Macaca fascicularis Dolichyl-diphosphooligosaccharide--protein glycosyltransferase subunit 2 (RPN2)

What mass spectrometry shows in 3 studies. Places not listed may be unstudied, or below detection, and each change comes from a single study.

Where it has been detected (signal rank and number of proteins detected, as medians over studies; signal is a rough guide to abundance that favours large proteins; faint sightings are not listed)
• liver: rank 650 of 4300 (1 study)
• spinal cord: rank 1300 of 5200 (1 study)
• cerebral cortex: rank 1700 of 5300 (1 study)

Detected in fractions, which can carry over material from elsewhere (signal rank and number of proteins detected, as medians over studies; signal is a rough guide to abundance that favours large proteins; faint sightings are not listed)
• cerebral cortex, synaptosomes: rank 1600 of 7900 (1 study)